## Staphylococcus aureus SAOUHSC_02406 – YbbR-like domain-containing protein

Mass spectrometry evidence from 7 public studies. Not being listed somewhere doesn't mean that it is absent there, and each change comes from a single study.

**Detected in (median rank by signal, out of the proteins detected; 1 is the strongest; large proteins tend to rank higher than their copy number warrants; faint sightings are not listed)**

• cultured cells  no. 770 of 1500 (5 studies, 510 to 930)

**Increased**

• Staphylococcus aureus NCTC 8325 cells grown in B medium | sorafenib-resistant isolate (1st) vs wild type | 1.6x (n=4)
• Staphylococcus aureus NCTC 8325 cells grown in B medium | sorafenib-resistant isolate (2nd) vs wild type | 1.7x (n=4)
• ciprofloxacin-resistant Staphylococcus aureus (strain NCTC 8325 background) | A549 cell infection environment vs TSB medium | 1.6x (n=3)
• ciprofloxacin-sensitive Staphylococcus aureus (strain NCTC 8325 background) | A549 cell infection environment vs TSB medium | 1.5x (n=3)
• Staphylococcus aureus NCTC 8325 bacteria adhered to 3D-printed Ti-6Al-4V ELI surfaces for 8 h | TiO2 nanotube surface vs plain 3D-printed titanium surface | 1.7x (n=3)

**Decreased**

• Staphylococcus aureus USA300 JE2 strains grown in Mueller-Hinton broth | monensin-resistant mutant 3 vs susceptible parent strain | 1.4x (n=2)